## Akkermansia muciniphila Secreted protein (Amuc_0355) [B2UMY8]

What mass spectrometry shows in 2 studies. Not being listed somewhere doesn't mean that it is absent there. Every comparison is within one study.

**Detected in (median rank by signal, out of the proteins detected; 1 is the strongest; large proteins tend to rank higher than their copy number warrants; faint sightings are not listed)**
- feces (Mus musculus with Bacteroides caecimuris with Akkermansia muciniphila) — no. 1200 of 3900 (1 study)

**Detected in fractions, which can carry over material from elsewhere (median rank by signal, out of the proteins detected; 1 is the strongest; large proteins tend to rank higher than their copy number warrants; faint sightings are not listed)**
- cultured cells, extracellular vesicles — no. 5 of 1200 (1 study)

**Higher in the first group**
- added Akkermansia muciniphila vs Bacteroides caecimuris alone, in control mice [feces of gnotobiotic mice colonized with Bacteroides caecimuris]: quantified only in wild type, +Akkermansia (n=6)
- added Akkermansia muciniphila vs Bacteroides caecimuris alone, in Hsp60-deleted mice [feces of gnotobiotic mice colonized with Bacteroides caecimuris]: quantified only in Hsp60 deletion, +Akkermansia (n=6)

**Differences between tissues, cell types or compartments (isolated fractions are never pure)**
- extracellular vesicles vs EV-free supernatant [secreted fractions of Akkermansia muciniphila culture medium]: 14× higher (n=3)